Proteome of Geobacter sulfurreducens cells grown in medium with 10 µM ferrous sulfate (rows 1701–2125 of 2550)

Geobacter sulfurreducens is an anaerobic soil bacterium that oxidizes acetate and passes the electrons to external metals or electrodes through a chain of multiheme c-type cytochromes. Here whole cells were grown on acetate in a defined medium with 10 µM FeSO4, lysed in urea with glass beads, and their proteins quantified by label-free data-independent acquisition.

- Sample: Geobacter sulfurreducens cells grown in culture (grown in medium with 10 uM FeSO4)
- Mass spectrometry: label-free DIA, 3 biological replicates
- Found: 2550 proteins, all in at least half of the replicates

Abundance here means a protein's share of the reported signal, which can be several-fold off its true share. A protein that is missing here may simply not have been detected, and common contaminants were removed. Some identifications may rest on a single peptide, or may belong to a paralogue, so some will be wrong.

| gene | protein | abundance (ppm) |
| --- | --- | --- |
| pulN | Type II secretion system protein PulN, putative | 42 |
| GSU1169 | DUF3047 domain-containing protein | 42 |
| cheY34H-2 | Response receiver CheY associated with MCPs of class 34H | 42 |
| can-1 | Carbonic anhydrase, beta-family, clade B | 42 |
| GSU3247 | Iron-sulfur cluster-binding oxidoreductase | 42 |
| GSU3426 | NlpC/P60 domain-containing protein | 42 |
| GSU2325 | Cation-translocating P-type ATPase | 42 |
| GSU2644 | Outer membrane channel | 42 |
| mleA | Malate oxidoreductase, NAD-dependent | 42 |
| GSU1067 | Nucleotidyltransferase DUF294, putative | 42 |
| GSU0985 | PAAR motif-containing protein | 42 |
| GSU1332 | Metal ion efflux pump, RND family, inner membrane protein | 42 |
| GSU0774 | Iron-sulfur cluster-binding oxidoreductase | 41 |
| GSU0457 | Outer-membrane lipoprotein LolB | 41 |
| tusA-2 | tRNA (5-carboxymethylaminomethyl-2-thio-U34) synthesis sulfur carrier protein | 41 |
| hrcA | Heat-inducible transcription repressor HrcA | 41 |
| GSU2106 | PglZ domain protein | 41 |
| tyrA | Prephenate dehydrogenase | 41 |
| GSU2345 | Serine phosphatase, SpoIIE domain-containing | 41 |
| GSU0676 | Lipoprotein, putative | 41 |
| GSU0184 | HAD superfamily hydrolase | 40 |
| rarA | Replication-associated recombination protein A | 40 |
| GSU1252 | Multicopper oxidase with phosphopantotheine attachment site | 40 |
| GSU2113 | Transcriptional regulator, putative | 40 |
| GSU1224 | TPR domain protein | 40 |
| GSU0543 | Outer membrane lipoprotein, Slp family | 40 |
| GSU1789 | GDP-mannose--undecaprenyl-phosphate mannosyltransferase | 40 |
| GSU1989 | Sigma-54-dependent transcriptional response regulator | 40 |
| nifR3 | tRNA-dihydrouridine synthase | 40 |
| GSU3530 | Nitrogenase molybdenum-iron cofactor biosynthesis protein NifB/NifX-related protein | 40 |
| GSU0832 | Lipoprotein, putative | 40 |
| GSU2816 | Histidine kinase | 40 |
| GSU0853 | Transporter, DUF21, CBS domain pair and CorC_HlyC domain-containing, putative | 40 |
| trmB | tRNA (guanine-N(7)-)-methyltransferase | 40 |
| GSU1952 | Glycosyltransferase, putative | 40 |
| cooF | Carbon monoxide dehydrogenase-associated iron-sulfur cluster-binding oxidoreductase CooF | 40 |
| GSU3326 | Metal-binding protein | 40 |
| GSU1079 | PEP motif-containing protein, putative exosortase substrate | 39 |
| thiC-1 | Phosphomethylpyrimidine synthase | 39 |
| GSU2252 | ADP-heptose--lipopolysaccharide heptosyltransferase | 39 |
| hdrB | Heterodisulfide oxidoreductase, CCG domain pair-containing subunit B | 39 |
| lptG | Lipopolysaccharide ABC transporter, membrane protein LptG | 39 |
| GSU1359 | Helicase, DUF3427-containing, putative | 39 |
| cheY64H-1 | Response receiver CheY associated with MCPs of classes 40H and 40+24H | 39 |
| GSU0912 | Uncharacterized protein | 39 |
| GSU3595 | CHAT domain-containing protein | 39 |
| cheY-4 | Response receiver CheY | 39 |
| pssA | CDP-diacylglycerol--serine O-phosphatidyltransferase | 39 |
| recG | ATP-dependent DNA helicase RecG | 39 |
| GSU0007 | Histidine kinase | 39 |
| GSU1489 | Polyprenyl-phospho-glycoside--protein O-glycosyltransferase DUF2723 membrane protein, putative | 39 |
| GSU1479 | TPM domain-containing protein | 39 |
| GSU1500 | Tetratricopeptide repeat protein | 39 |
| GSU2074 | Peptidylprolyl cis-trans isomerase, PpiC-type | 39 |
| GSU3137 | Cytochrome c | 38 |
| GSU1412 | DUF302 domain-containing protein | 38 |
| GSU1719 | Uncharacterized protein | 38 |
| GSU0267 | Helix-turn-helix transcriptional regulator, UTRA domain-containing, GntR family | 38 |
| moaE | MPT synthase subunit 2 | 38 |
| GSU0858 | Periplasmic energy transduction protein, TonB-related protein | 38 |
| GSU2041 | Sigma-54-dependent transcriptional response regulator | 38 |
| GSU0630 | SAM-dependent methyltransferase, type 11 | 38 |
| truB | tRNA pseudouridine synthase B | 38 |
| cse1 | CRISPR processing complex protein CasA | 38 |
| GSU0257 | Antibiotic biosynthesis monooxygenase domain protein | 38 |
| lptF | Lipopolysaccharide export system permease protein LptF | 38 |
| GSU0980 | Uncharacterized protein | 38 |
| GSU1931 | Uncharacterized protein | 38 |
| GSU3415 | Radical SAM domain iron-sulfur cluster-binding oxidoreductase with cobalamin-binding-like domain | 38 |
| oxpG | Type II secretion system pseudopilin OxpG | 38 |
| GSU1522 | Transcriptional regulator, MerR family | 37 |
| dprA | DNA protection single-strand-binding protein DprA | 37 |
| GSU1568 | zf-TFIIB domain-containing protein | 37 |
| yedY | Periplasmic sulfoxide reductase, catalytic subunit, molybdopterin-binding protein | 37 |
| lexA1 | LexA repressor 1 | 37 |
| GSU3062 | Radical SAM domain iron-sulfur cluster-binding oxidoreductase | 37 |
| GSU1231 | Response receiver-related domain protein | 37 |
| cas5e | CRISPR processing complex protein CasD | 37 |
| acrB | Efflux pump membrane transporter | 37 |
| GSU0038 | Lipoprotein, putative | 37 |
| cbiB | Cobalamin biosynthesis protein CobD | 37 |
| GSU2601 | Protein O-GlcNAc transferase | 37 |
| GSU2073 | Dystroglycan-type cadherin-like domain repeat protein | 37 |
| pbuG | Hypoxanthine/guanine transport membrane protein | 37 |
| GSU1650 | Cytochrome b/b6 complex, iron-sulfur cluster-binding subunit | 37 |
| GSU1136 | 5-formyltetrahydrofolate cyclo-ligase | 36 |
| folA | Dihydrofolate reductase | 36 |
| GSU0636 | Membrane protein, putative | 36 |
| GSU3543 | Acyltransferase, left-handed parallel beta-helix (Hexapeptide repeat) family | 36 |
| sco | Cytochrome c oxidase, coo3-type, synthesis factor | 36 |
| GSU3485 | ABC transporter, membrane protein | 36 |
| GSU0241 | Radical SAM domain iron-sulfur cluster-binding oxidoreductase with cobalamin-binding-like domain | 36 |
| GSU0876 | Sphingosine/diacylglycerol kinase-related protein | 36 |
| GSU0026 | Periplasmic energy transduction protein, TonB-related protein | 36 |
| dhc2 | Cytochrome c | 36 |
| cydB | Cytochrome bd menaquinol oxidase, subunit II | 36 |
| GSU0812 | Histidine kinase | 36 |
| GSU1608 | Uncharacterized protein | 36 |
| GSU0815 | ABC transporter, periplasmic substrate-binding protein, MCE family | 35 |
| GSU0359 | Sigma-54-dependent sensor transcriptional regulator, PAS domain-containing | 35 |
| GSU0925 | ABC transporter, ATP-binding protein | 35 |
| fliA | RNA polymerase sigma-28 factor for flagellar operon | 35 |
| glnK | Nitrogen regulatory protein P-II | 35 |
| GSU1433 | Peptide ABC transporter, periplasmic peptide-binding lipoprotein | 35 |
| hoxU | Bidirectional NAD-reducing hydrogenase, diaphorase subunit | 35 |
| kdpE | Winged-helix transcriptional response regulator KdpE | 35 |
| GSU2389 | ABC transporter, periplasmic substrate-binding lipoprotein, putative | 35 |
| epsI | Exopolysaccharide synthesis periplasmic protein I | 35 |
| gspK | Type II secretion system protein K | 35 |
| GSU3460 | Glycosyltransferase, AmsE-like family | 35 |
| mreC | Cell shape-determining protein MreC | 35 |
| GSU0793 | NosL family protein | 35 |
| yjeE | t(6)A37 threonylcarbamoyladenosine biosynthesis protein TsaE | 35 |
| GSU1045 | Membrane protein, putative | 35 |
| GSU0551 | Uncharacterized protein | 35 |
| GSU3336 | DUF507 domain-containing protein | 35 |
| GSU2695 | Efflux pump, RND family, outer membrane protein | 35 |
| lptD | LPS-assembly protein LptD | 34 |
| hpnK | Hydrolase, putative | 34 |
| GSU3275 | Uncharacterized protein | 34 |
| nhaA | Na(+)/H(+) antiporter NhaA | 34 |
| GSU2072 | [acyl-]glycerolphosphate acyltransferase | 34 |
| GSU0155 | Uncharacterized protein | 34 |
| GSU2210 | Cytochrome c | 34 |
| GSU1667 | DUF1330 domain-containing protein | 34 |
| acdA | Periplasmic divalent manganese/zinc-binding lipoprotein | 34 |
| GSU3394 | Branched-chain amino acid ABC transporter, membrane protein | 34 |
| GSU1115 | Helix-turn-helix domain protein | 34 |
| GSU0473 | Helix-turn-helix transcriptional regulator, putative | 34 |
| ybhF-N | ABC transporter, ATP-binding protein | 34 |
| GSU1981 | TIGR03016 family PEP-CTERM system-associated outer membrane protein | 34 |
| GSU3593 | CHAT domain-containing protein | 34 |
| GSU2766 | Cytokinin riboside 5'-monophosphate phosphoribohydrolase | 34 |
| yibQ | Uncharacterized protein | 33 |
| GSU1867 | Lipoprotein, putative | 33 |
| scpA | Chromosome segregation and condensation protein ScpA | 33 |
| GSU0214 | ATPase DUF815, putative | 33 |
| GSU0205 | Transcriptional regulator, TetR family | 33 |
| GSU3270 | FeoA family protein | 33 |
| GSU1610 | Efflux pump, RND family, membrane fusion lipoprotein | 33 |
| GSU0754 | Fibronectin type-III domain-containing protein | 33 |
| hoxE | Bidirectional NAD-reducing hydrogenase, diaphorase subunit | 33 |
| GSU2508 | TPR domain protein | 33 |
| GSU1414 | Histidine kinase | 33 |
| GSU0971 | Hydrolase, putative | 33 |
| GSU0946 | Sensor diguanylate cyclase/phosphodiesterase, HAMP and PAS domain-containing | 33 |
| GSU0259 | Flavoredoxin | 33 |
| GSU0523 | Pyridoxal-5'-phosphate-dependent chorismate-binding enzyme, putative | 33 |
| GSU0711 | Endonuclease/exonuclease/phosphatase family protein | 33 |
| GSU1576 | Oxidoreductase, short-chain dehydrogenase/reductase family | 32 |
| GSU2288 | Histidine kinase | 32 |
| cbiF | Cobalt-precorrin-4 C11-methyltransferase | 32 |
| recC | RecBCD enzyme subunit RecC | 32 |
| gspH | Type II secretion system minor pseudopilin GspH | 32 |
| GSU0799 | ABC transporter, membrane protein | 32 |
| GSU1988 | Response regulatory domain-containing protein | 32 |
| mcp64H-1 | Methyl-accepting chemotaxis sensory transducer, class 40+24H | 32 |
| GSU1419 | Helix-turn-helix XRE domain protein | 32 |
| bioF | 8-amino-7-oxononanoate synthase | 32 |
| GSU2982 | Ligand-gated TonB-dependent outer membrane channel | 32 |
| GSU1897 | Nucleoside phosphorylase | 32 |
| GSU1652 | Uncharacterized protein | 32 |
| GSU0753 | Lipoprotein, putative | 32 |
| nadD | Probable nicotinate-nucleotide adenylyltransferase | 32 |
| speE | Polyamine aminopropyltransferase | 32 |
| GSU2290 | Nicotinamidase | 31 |
| GSU3337 | Lipoprotein, putative | 31 |
| GSU1678 | Cation-translocating P-type ATPase | 31 |
| GSU2787 | Helix-turn-helix transcriptional regulator, LysR family | 31 |
| GSU1553 | DUF1987 domain-containing protein | 31 |
| nifK | Nitrogenase molybdenum-iron protein beta chain | 31 |
| GSU1662 | Uncharacterized protein | 31 |
| pth | Peptidyl-tRNA hydrolase | 31 |
| sbcC-1 | DNA repair exonuclease SbcCD, C subunit, putative | 31 |
| GSU0770 | Transcriptional regulator, TetR family | 31 |
| GSU1957 | Glycosyltransferase, WbnK-like family | 31 |
| aplC | Sodium/solute symporter family protein | 31 |
| GSU3287 | Magnesium-dependent deoxyribonuclease, TatD family | 31 |
| GSU2735 | Transcriptional regulator, TetR family | 31 |
| hisB | Imidazoleglycerol-phosphate dehydratase | 31 |
| GSU2412 | DAC domain-containing protein | 31 |
| pulO | Type II secretion system protein PulO, putative | 31 |
| GSU2415 | SGNH-hydrolase lipoprotein, lysophospholipase L1-like subgroup | 31 |
| GSU2893 | Acyl-protein synthetase | 30 |
| GSU1549 | Transglutaminase-like superfamily protein | 30 |
| bkdA | Pyruvate dehydrogenase E1 component subunit alpha | 30 |
| kefG | Potassium/proton antiporter ancillary protein | 30 |
| GSU1811 | SPOR domain protein | 30 |
| GSU1679 | Uncharacterized protein | 30 |
| GSU0069 | Oxidoreductase, iron-sulfur cluster-binding subunit | 30 |
| GSU3014 | Metal-dependent phosphohydrolase, HDOD domain-containing | 30 |
| GSU2650 | Amino acid ABC transporter, membrane protein, putative | 30 |
| cheY34H-1 | Response receiver CheY associated with MCPs of class 34H | 30 |
| GSU0244 | Radical SAM domain iron-sulfur cluster-binding oxidoreductase | 30 |
| GSU1339 | DUF2318 domain-containing protein | 30 |
| GSU1630 | Histidine kinase | 30 |
| GSU0245 | Undecaprenyl-phosphate glycosyltransferase, putative | 30 |
| rhlE-1 | ATP-dependent RNA helicase RhlE | 30 |
| dinG | ATP-dependent DNA helicase DinG | 30 |
| acyP | Acylphosphatase | 29 |
| arnD | Undecaprenyl-diphospho-4-formamido-4-deoxy-L-arabinose deformylase, putative | 29 |
| ribD | Riboflavin biosynthesis protein RibD | 29 |
| GSU2314 | Histidine kinase | 29 |
| cydD | Thiol reductant ABC exporter, ATP-binding protein CydD | 29 |
| GSU0789 | Response regulator, putative | 29 |
| mrdA | Peptidoglycan transpeptidase | 29 |
| GSU2673 | Uncharacterized protein | 29 |
| GSU2274 | Peptidyl-prolyl cis-trans isomerase | 29 |
| GSU2023 | GTPase-activating protein, putative | 29 |
| GSU0280 | Transcriptional regulator, Fis family | 29 |
| GSU1204 | Kef-type potassium transporter, NAD-binding protein | 29 |
| GSU2184 | CC-adding tRNA nucleotidyltransferase | 29 |
| GSU1663 | Nucleoside phosphorylase, putative | 29 |
| GSU3324 | Helix-turn-helix transcriptional regulator, LexA-related protein | 29 |
| GSU1855 | Polysaccharide chain length determinant protein | 29 |
| GSU2682 | DUF362 domain-containing protein | 29 |
| GSU2460 | Membrane-bound transcriptional regulator, ribonuclease BN-related protein | 29 |
| rsmG | Ribosomal RNA small subunit methyltransferase G | 29 |
| GSU2548 | Uncharacterized protein | 29 |
| GSU2327 | Amino_oxidase domain-containing protein | 29 |
| GSU2275 | EVE domain protein | 28 |
| omcN | Lipoprotein cytochrome c | 28 |
| GSU1147 | NMT1 domain-containing protein | 28 |
| GSU1006 | Uncharacterized protein | 28 |
| GSU0842 | Histidine kinase | 28 |
| recO | DNA repair protein RecO | 28 |
| GSU1126 | Type-4 uracil-DNA glycosylase | 28 |
| GSU3271 | Porin | 28 |
| tatA | Sec-independent protein translocase protein TatA | 28 |
| GSU3386 | Lipoprotein, putative | 28 |
| GSU2575 | Histidine kinase | 28 |
| GSU2748 | CxxC_CxxC_SSSS superfamily protein | 28 |
| GSU2626 | SAM-dependent methyltransferase, PUA domain-containing | 28 |
| usp-3 | Universal stress protein Usp | 28 |
| recD | RecBCD enzyme subunit RecD | 28 |
| GSU0723 | DUF3106 domain-containing protein | 28 |
| rnhA | Ribonuclease H | 28 |
| GSU0616 | Cytochrome c | 27 |
| GSU2581 | Sigma-54-dependent transcriptional response regulator | 27 |
| GSU1253 | YNCE-like beta-propeller domain-containing protein | 27 |
| GSU2360 | Maltooligosyltrehalose synthase | 27 |
| xseA | Exodeoxyribonuclease 7 large subunit | 27 |
| nuoI2 | NADH-quinone oxidoreductase subunit I 2 | 27 |
| GSU2069 | HAD superfamily hydrolase | 27 |
| GSU0854 | Membrane protein, UPF0118 superfamily | 27 |
| GSU2088 | Glycosyltransferase | 27 |
| hoxF | Bidirectional NAD-reducing hydrogenase, diaphorase subunit | 27 |
| pulG | Type II secretion system pseudopilin PulG | 27 |
| truA | tRNA pseudouridine synthase A | 27 |
| GSU1938 | Lipoprotein, putative | 27 |
| GSU0924 | ABC transporter permease | 27 |
| miaA | tRNA dimethylallyltransferase | 27 |
| GSU2587 | Winged helix-turn-helix transcriptional regulator, MarR family | 26 |
| yciH | Translation initation factor-related protein YciH | 26 |
| GSU1742 | Sodium/phosphate symporter, putative | 26 |
| GSU0897 | Protein 3-oxoalanine-generating enzyme family protein | 26 |
| sfsA | Sugar fermentation stimulation protein homolog | 26 |
| GSU0444 | Uncharacterized protein | 26 |
| GSU0437 | UbiD family decarboxylase | 26 |
| GSU1542 | Antitoxin, XRE family | 26 |
| GSU0817 | ABC transporter permease | 26 |
| cheW44H | Scaffold protein CheW associated with MCPs of class 44H | 26 |
| GSU2828 | Diguanylate cyclase | 26 |
| GSU3245 | DNA-directed DNA polymerase | 26 |
| mqnB | Futalosine hydrolase | 26 |
| rnc | Ribonuclease 3 | 26 |
| GSU0134 | Ribonuclease Z-related hydrolase | 26 |
| GSU0564 | Zinc ribbon domain-containing protein | 26 |
| GSU0852 | Lipoprotein, putative | 26 |
| ttcA | tRNA-cytidine(32) 2-sulfurtransferase | 26 |
| moaA | GTP 3',8-cyclase | 26 |
| GSU1851 | Glycosyltransferase, WbuB-like family | 25 |
| GSU3375 | Coenzyme A pyrophosphatase | 25 |
| GSU0871 | Radical SAM domain iron-sulfur cluster-binding oxidoreductase with cobalamin-binding-like domain and TPR domain | 25 |
| dndA | Cysteine desulfurase | 25 |
| GSU2778 | Uncharacterized protein | 25 |
| GSU0624 | Glycosyltransferase, YqgM-like family | 25 |
| GSU3131 | AsmA-like C-terminal domain-containing protein | 25 |
| yyaL | Thioredoxin domain protein YyaL | 25 |
| GSU0273 | Radical SAM domain iron-sulfur cluster-binding oxidoreductase with cobalamin-binding-like domain | 25 |
| GSU1233 | Phosphoesterase | 25 |
| fabZ-1 | (3R)-hydroxyacyl-(Acyl carrier protein) dehydratase | 25 |
| GSU0116 | Biosynthetic peptidoglycan transglycosylase | 25 |
| GSU3317 | Uncharacterized protein | 25 |
| atpE | ATP synthase subunit c | 25 |
| GSU2399 | HipA domain protein | 25 |
| dnaE | DNA polymerase III subunit alpha | 25 |
| dbpA | ATP-dependent RNA helicase DbpA | 25 |
| GSU2543 | Polysaccharide deacetylase domain protein | 25 |
| pgcA | Lipoprotein cytochrome c | 24 |
| queA | S-adenosylmethionine:tRNA ribosyltransferase-isomerase | 24 |
| GSU1021 | DUF3102 domain-containing protein | 24 |
| GSU1154 | Surface repeat protein, putative | 24 |
| GSU0632 | SAM-dependent methyltransferase | 24 |
| GSU2630 | Metallophosphoesterase, putative | 24 |
| GSU0861 | 5,10-methylenetetrahydrofolate reductase-associated protein | 24 |
| GSU0870 | NUDIX hydrolase, MutT family | 24 |
| GSU2667 | Histidine kinase | 24 |
| GSU1241 | DUF1858 domain-containing protein | 24 |
| GSU2015 | NUDIX hydrolase | 24 |
| mcp40H-24 | Methyl-accepting chemotaxis sensory transducer, class 40H | 24 |
| GSU2438 | Antitoxin | 24 |
| hisE | Phosphoribosyl-ATP pyrophosphatase | 24 |
| GSU1557 | Mechanosensitive ion channel family protein | 24 |
| GSU2099 | Sensor transcriptional regulator, PAS and LytTR domain-containing | 24 |
| lptC | Lipopolysaccharide ABC transporter, periplasmic protein LptC | 24 |
| GSU0602 | Mlc titration factor A | 23 |
| GSU2988 | J domain-containing protein | 23 |
| GSU1222 | Acetoin utilization protein AcuC | 23 |
| cbiM | Cobalt transport protein CbiM | 23 |
| GSU2318 | Cyclopropane-fatty-acyl-phospholipid synthase, putative | 23 |
| rodA | Peptidoglycan glycosyltransferase MrdB | 23 |
| GSU2406 | DnaJ domain protein | 23 |
| GSU1375 | Methyltransferase domain-containing protein | 23 |
| GSU0625 | Helix-turn-helix transcriptional regulator, putative | 23 |
| GSU1056 | Secondary thiamine-phosphate synthase enzyme | 23 |
| gcvH-2 | Glycine cleavage system H protein | 23 |
| GSU3019 | Dehydrogenase, E1 protein, alpha and beta subunits | 23 |
| GSU1125 | Zn_dep_PLPC domain-containing protein | 23 |
| GSU0144 | Histidine kinase | 23 |
| GSU2941 | Helix-turn-helix transcriptional regulator, LysR family | 23 |
| omcS | C-type cytochrome OmcS | 23 |
| GSU3350 | Histidine kinase | 23 |
| bioH | O-methylpimelyl-(Acyl carrier protein) methylesterase | 23 |
| GSU2119 | Integrative genetic element Gsu56, integrase | 23 |
| scpB | Chromosome segregation and condensation protein ScpB | 23 |
| recB | RecBCD enzyme subunit RecB | 23 |
| pilW-2 | Type IV pilus minor pilin PilW | 23 |
| GSU2576 | Metal-dependent phosphohydrolase, HDOD domain-containing | 23 |
| GSU3118 | Winged-helix transcriptional response regulator | 23 |
| srtN | NAD-dependent protein deacetylase, Sir2 family | 22 |
| nfo | Probable endonuclease 4 | 22 |
| GSU1471 | Cyclic diguanylate phosphodiesterase | 22 |
| GSU1043 | Histidine kinase | 22 |
| yhcC-1 | Radical SAM domain iron-sulfur cluster-binding oxidoreductase, TIGR01212 family | 22 |
| GSU1649 | Cytochrome b | 22 |
| GSU2347 | DUF481 domain-containing protein | 22 |
| fdnG | Periplasmically oriented, membrane-bound formate dehydrogenase, major subunit, selenocysteine-containing | 22 |
| holA | DNA polymerase III, delta subunit | 22 |
| GSU1941 | Histidine kinase | 22 |
| comM | Competence ATPase ComM | 22 |
| GSU2249 | Glycosyltransferase | 22 |
| yaeQ | Uncharacterized protein | 22 |
| GSU2414 | Membrane protein, putative | 22 |
| GSU2317 | Membrane protein, TrkA-C domain pair-containing | 22 |
| GSU0040 | Abasic site processing protein | 22 |
| nuoL-2 | NADH dehydrogenase I, L subunit | 22 |
| ehrD | Ech-hydrogenase-related complex, HyfF-like integral membrane subunit | 21 |
| GSU3626 | Uncharacterized protein | 21 |
| GSU0621 | Glycosyltransferase 2-like domain-containing protein | 21 |
| GSU1664 | DUF309 domain-containing protein | 21 |
| GSU1484 | Lytic transglycosylase domain protein | 21 |
| GSU0647 | Methyltrn_RNA_4 domain-containing protein | 21 |
| GSU0389 | Phosphate/sulfate transporter family membrane protein | 21 |
| GSU2137 | Efflux pump, RND family, outer membrane protein | 21 |
| omcG | Cytochrome c | 21 |
| GSU3459 | Uncharacterized protein | 21 |
| GSU2715 | Fibronectin type III domain protein | 21 |
| GSU0634 | Glycosyltransferase | 21 |
| rsmE | Ribosomal RNA small subunit methyltransferase E | 21 |
| GSU2517 | Iron-sulfur cluster-binding oxidoreductase, putative, rhodanese homology domain pair-containing | 21 |
| GSU0751 | Metal-binding protein | 21 |
| GSU2590 | Mrr_cat domain-containing protein | 21 |
| GSU0118 | SH3b domain-containing protein | 21 |
| GSU0131 | DUF116 domain-containing protein | 21 |
| GSU1443 | Histidine kinase | 21 |
| GSU1674 | Uncharacterized protein | 21 |
| GSU2934 | Cytochrome c | 21 |
| fgrK | Histidine kinase | 21 |
| GSU1845 | Capsule assembly protein Wzi | 21 |
| cheW34H-1 | Scaffold protein CheW associated with MCPs of class 34H | 21 |
| GSU1532 | TSCPD domain-containing protein | 21 |
| GSU2403 | Nucleotidyltransferase-like domain-containing protein | 20 |
| kdpD | Histidine kinase | 20 |
| folK | 2-amino-4-hydroxy-6-hydroxymethyldihydropteridine pyrophosphokinase | 20 |
| GSU1510.1 | Glycosyltransferase | 20 |
| nuoH2 | NADH-quinone oxidoreductase subunit H 2 | 20 |
| GSU1547 | TPR domain protein | 20 |
| GSU3114 | TPR domain protein | 20 |
| GSU0909 | FAD-dependent pyridine nucleotide-disulfide oxidoreductase family protein | 20 |
| GSU3475 | PIN domain-containing protein | 20 |
| queH | Epoxyqueuosine reductase QueH | 20 |
| GSU1554 | Diguanylate cyclase | 20 |
| GSU0056 | Antitoxin | 20 |
| GSU0722 | DUF3619 family protein | 20 |
| gmhB | D,D-heptose 1,7-bisphosphate phosphatase | 20 |
| rimI | Ribosomal protein S18 alanine N-acetyltransferase | 20 |
| GSU0061 | Uncharacterized protein | 20 |
| GSU0175 | Transcriptional regulator, TetR family | 20 |
| phoR | Phosphate regulon sensor protein PhoR | 20 |
| GSU2407 | Uncharacterized protein | 20 |
| lgt | Phosphatidylglycerol--prolipoprotein diacylglyceryl transferase | 20 |
| GSU1244 | DNA methyltransferase, putative | 19 |
| GSU0891 | Serine protease, subtilase family, DUF11 domain-containing | 19 |
| GSU3353 | RNA pseudouridine synthase, RluA family | 19 |
| rlmN | Dual-specificity RNA methyltransferase RlmN | 19 |
| GSU0528 | Ferredoxin and NADH nitroreductase domain protein | 19 |
| GSU0314 | GspIIEN domain protein | 19 |
| GSU2770 | Lipoprotein, putative | 19 |
| kdpB | Potassium-transporting ATPase ATP-binding subunit | 19 |
| GSU2776 | Lipoprotein | 19 |
| GSU0183 | Peptidoglycan L,D-transpeptidase lipoprotein, YkuD family, SPOR domain-containing | 19 |
| GSU2469 | Uncharacterized protein | 19 |
| GSU1240 | PilZ domain protein | 19 |
| GSU0472 | SRPBCC domain protein | 19 |
| GSU3400 | Heavy metal efflux pump, RND family, inner membrane protein, CzcA family | 19 |
| GSU1071 | DUF485 domain-containing protein | 19 |
| GSU0757 | Lipoprotein, putative | 19 |
| GSU2944 | (R)-2-hydroxyacyl-CoA dehydratase | 19 |
| fabD-1 | Malonyl CoA-acyl carrier protein transacylase | 19 |
| GSU2687 | Efflux pump, RND family, membrane fusion protein | 19 |
| GSU2110 | DUF1819 domain-containing protein | 19 |
| hda | DnaA regulatory inactivator Hda | 19 |
| GSU1342 | Helix-turn-helix transcriptional regulator, LysR family | 19 |
| GSU0256 | Hemerythrin family protein | 18 |
| coxB | Cytochrome c oxidase subunit 2 | 18 |
| GSU1051 | PilZ domain protein | 18 |
| GSU0717 | Zinc ribbon domain-containing protein | 18 |
| cheX40H | Protein phosphoaspartate phosphatase CheX associated with MCPs of class 40H | 18 |
| GSU2326 | Outer membrane lipoprotein Blc | 18 |
| GSU0438 | Lipoprotein, putative | 18 |
| GSU2463 | Glycosyltransferase | 18 |
| GSU2553 | Undecaprenyl-phosphate glycosyltransferase, DPM1-like family | 18 |
| GSU3283 | Heme exporter protein C | 18 |
| GSU2635 | Hemerythrin family protein | 18 |